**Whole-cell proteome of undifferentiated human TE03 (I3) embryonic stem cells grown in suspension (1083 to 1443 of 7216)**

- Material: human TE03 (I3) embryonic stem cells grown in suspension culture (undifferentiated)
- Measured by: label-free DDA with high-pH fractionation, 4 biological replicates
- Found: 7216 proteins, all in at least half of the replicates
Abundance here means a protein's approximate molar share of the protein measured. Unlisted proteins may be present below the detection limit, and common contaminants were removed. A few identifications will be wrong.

FKBP10: 0.015%; C12orf57: 0.015%; CSDE1: 0.015%; SNRNP200: 0.015%; ARL2: 0.015%; COA6: 0.015%; SCP2: 0.015%; DNAJB11: 0.015%; CORO1B: 0.015%; GCSH: 0.015%; TOP2B: 0.015%; FHL1: 0.015%; CCDC124: 0.015%; SAP18: 0.015%; GSPT1: 0.015%; RRS1: 0.015%; KPNA6: 0.015%; ECPAS: 0.014%; UBXN1: 0.014%; PYM1: 0.014%; SYNJ2BP: 0.014%; PSMB7: 0.014%; DRG1: 0.014%; EIF2A: 0.014%; LMAN2: 0.014%; EXOSC3: 0.014%; MAPK1: 0.014%; NUP50: 0.014%; IMPA1: 0.014%; MTCH2: 0.014%.
CALD1: 0.014%; MTCH1: 0.014%; PYGL: 0.014%; NAPA: 0.014%; HYPK: 0.014%; GNG5: 0.014%; DNM1L: 0.014%; UBE2G1: 0.014%; SOX2: 0.014%; TOP2A: 0.014%; BPNT1: 0.014%; ATXN7L3B: 0.014%; ALDOC: 0.014%; AK4: 0.014%; PQBP1: 0.014%; MAP4: 0.014%; SLC16A1: 0.014%; UBFD1: 0.014%; GABARAPL2: 0.014%; COPS6: 0.014%; PPIF: 0.014%; GLUL: 0.014%; ATP1B1: 0.014%; L1RE1: 0.014%; DPP3: 0.014%; OSTC: 0.014%; RALA: 0.014%; ANKLE2: 0.014%; RRAS2: 0.014%; USP10: 0.014%.
NMT1: 0.014%; WDR12: 0.014%; GLOD4: 0.014%; UBE2E1: 0.014%; CHD4: 0.014%; GNG12: 0.014%; NAXE: 0.014%; STAU1: 0.014%; CLNS1A: 0.014%; ITGB1: 0.014%; RPA3: 0.014%; PRMT5: 0.014%; UBAP2L: 0.014%; PPM1B: 0.014%; ACOT9: 0.014%; B2M: 0.014%; ENY2: 0.014%; VRK1: 0.014%; YTHDF2: 0.014%; GLG1: 0.014%; NPLOC4: 0.014%; RFC4: 0.014%; SKIC8: 0.014%; CARM1: 0.013%; HMGA2: 0.013%; TRA2B: 0.013%; MYL1/MYL3: 0.013%; SOD2: 0.013%; DECR1: 0.013%; PITPNB: 0.013%.
COPG2: 0.013%; PDCD10: 0.013%; PLD3: 0.013%; ACBD7: 0.013%; EXOSC6: 0.013%; PGRMC2: 0.013%; PFKM: 0.013%; UBE2V2: 0.013%; CDC5L: 0.013%; GYG1: 0.013%; RNH1: 0.013%; RFC3: 0.013%; HCFC1: 0.013%; SEC22B: 0.013%; MESD: 0.013%; FARSB: 0.013%; RTN4: 0.013%; ARID3B: 0.013%; ATP6V1E1: 0.013%; TP53I11: 0.013%; PSMG1: 0.013%; NDUFS4: 0.013%; TBCD: 0.013%; NOC2L: 0.013%; NAE1: 0.013%; NUP210: 0.013%; NSUN2: 0.013%; RBM17: 0.013%; EIF2AK2: 0.013%; SRP72: 0.013%.
OCIAD2: 0.013%; APIP: 0.013%; PDLIM5: 0.013%; LMAN1: 0.013%; MRPL15: 0.013%; NUP43: 0.013%; VAMP3: 0.013%; GAR1: 0.013%; SAFB: 0.013%; VASP: 0.013%; SERPINB6: 0.013%; DAP3: 0.013%; METAP2: 0.013%; TBCB: 0.013%; SMARCA5: 0.013%; RIDA: 0.013%; NUP62: 0.013%; MAP2K2: 0.013%; FIS1: 0.013%; SMNDC1: 0.013%; TECR: 0.013%; THUMPD1: 0.013%; LIN7C: 0.013%; APOO: 0.013%; BAX: 0.013%; NUBP1: 0.013%; SS18: 0.012%; AK3: 0.012%; GNL3: 0.012%; IDH2: 0.012%.
SCRN1: 0.012%; TPP2: 0.012%; MRPL53: 0.012%; PGP: 0.012%; DHCR7: 0.012%; MCRIP1: 0.012%; PFKL: 0.012%; RPRD1A: 0.012%; HARS1: 0.012%; POLE3: 0.012%; WDHD1: 0.012%; CYB5B: 0.012%; RRP1B: 0.012%; PHF6: 0.012%; TIA1: 0.012%; MRPL14: 0.012%; HAT1: 0.012%; ASS1: 0.012%; TFG: 0.012%; HELLS: 0.012%; HNRNPUL2: 0.012%; FXR1: 0.012%; LAMP1: 0.012%; GSN: 0.012%; ENAH: 0.012%; RBBP7: 0.012%; NDUFA6: 0.012%; CRMP1: 0.012%; POMP: 0.012%; SALL4: 0.012%.
ABCF1: 0.012%; PSME2: 0.012%; GEMIN7: 0.012%; F11R: 0.012%; POR: 0.012%; LITAF: 0.012%; NDUFB3: 0.012%; PSMD9: 0.012%; LPP: 0.012%; BDH2: 0.012%; IARS2: 0.012%; BCAS2: 0.012%; WDR44: 0.012%; PGAM5: 0.012%; NIFK: 0.012%; LUC7L2: 0.012%; CARS1: 0.012%; COA3: 0.012%; NIP7: 0.012%; LPCAT1: 0.012%; VDAC3: 0.012%; DDX19A: 0.012%; SCFD1: 0.012%; PRPF8: 0.012%; GMPR2: 0.012%; G3BP2: 0.012%; DDX46: 0.012%; DDX42: 0.012%; H1-1: 0.012%; GCA: 0.012%.
CHMP4B: 0.012%; TXNDC9: 0.012%; CKAP5: 0.012%; HMGN1: 0.012%; LAMTOR1: 0.012%; PTPA: 0.012%; NDUFA7: 0.012%; SRP68: 0.011%; HINT2: 0.011%; PAK2: 0.011%; NDUFS8: 0.011%; RALB: 0.011%; PCNP: 0.011%; SPIN1: 0.011%; ACYP1: 0.011%; TWF2: 0.011%; CTNND1: 0.011%; SRP19: 0.011%; CMAS: 0.011%; POLR2L: 0.011%; MRPS22: 0.011%; OGDH: 0.011%; DYNC1LI1: 0.011%; POLR2C: 0.011%; DKC1: 0.011%; NRAS: 0.011%; ESYT1: 0.011%; SYAP1: 0.011%; NAA15: 0.011%; GORASP2: 0.011%.
MYDGF: 0.011%; GDF3: 0.011%; LRRC40: 0.011%; SYNGR2: 0.011%; HDHD5: 0.011%; RRM1: 0.011%; ADAR: 0.011%; VPS35: 0.011%; NIT2: 0.011%; EPHX1: 0.011%; EXOSC8: 0.011%; RBPMS2: 0.011%; ATP5IF1: 0.011%; MPDU1: 0.011%; DDX18: 0.011%; PCDHGA4/PCDHGB5/PCDHGB4/…: 0.011%; KIF5B: 0.011%; PPP1CB: 0.011%; SRRM1: 0.011%; TCOF1: 0.011%; MRPL21: 0.011%; NES: 0.011%; GFUS: 0.011%; SNX5: 0.011%; EIF2B1: 0.011%; PLAA: 0.011%; PNPT1: 0.011%; IQGAP2: 0.011%; NDUFA11: 0.011%; TM9SF2: 0.011%.
NSDHL: 0.011%; AP3M1: 0.011%; COPG1: 0.011%; SACM1L: 0.011%; AGK: 0.011%; TM9SF3: 0.011%; UMPS: 0.011%; SRSF5: 0.011%; PPP3CA: 0.011%; SRPRB: 0.011%; GNPNAT1: 0.011%; CCDC47: 0.011%; SRRM2: 0.011%; CNOT9: 0.011%; HIBADH: 0.011%; NOMO2/NOMO3/NOMO1: 0.011%; PGM2: 0.011%; CHLSN: 0.011%; EMG1: 0.011%; DR1: 0.011%; BAG6: 0.011%; SMC2: 0.011%; ATP6V1D: 0.011%; TSFM: 0.011%; DPF2: 0.011%; GATAD2A: 0.011%; EIF4EBP1: 0.01%; GLDC: 0.01%; DNAJC19: 0.01%; THYN1: 0.01%.
TBCE: 0.01%; MYH10: 0.01%; IDH3A: 0.01%; ALDH1B1: 0.01%; UBA3: 0.01%; HNRNPUL1: 0.01%; AKR7A2: 0.01%; RMDN3: 0.01%; LYAR: 0.01%; MYG1: 0.01%; ALDH18A1: 0.01%; PSMG3: 0.01%; KDM1A: 0.01%; TFRC: 0.01%; COPS3: 0.01%; RECQL: 0.01%; HSBP1: 0.01%; SMC3: 0.01%; CHMP1A: 0.01%; STOM: 0.01%; C11orf98: 0.01%; RPRD1B: 0.01%; YIPF5: 0.01%; LUC7L3: 0.01%; PSMG4: 0.01%; MRPS6: 0.01%; RSU1: 0.01%; CHEK2: 0.01%; SELENOF: 0.01%; UPF1: 0.01%.
ALDH6A1: 0.01%; UBL4A: 0.01%; YWHAG: 0.01%; UBE2Z: 0.01%; CHCHD1: 0.01%; NDUFV1: 0.01%; SMARCA4: 0.0099%; CAB39: 0.0099%; NUFIP2: 0.0099%; YTHDF3: 0.0099%; FAM162A: 0.0099%; DTYMK: 0.0099%; UROD: 0.0099%; NCBP1: 0.0099%; NUP37: 0.0099%; ACBD3: 0.0099%; CPSF7: 0.0099%; MPST: 0.0099%; THOC6: 0.0099%; SHMT1: 0.0099%; IDI1: 0.0098%; POU2F1: 0.0098%; UBXN7: 0.0098%; AGTRAP: 0.0098%; PPP6C: 0.0098%; GNG4: 0.0098%; TUBA4A: 0.0098%; SF3B4: 0.0098%; HEBP2: 0.0098%; PDCL3: 0.0097%.
ATP6V1F: 0.0097%.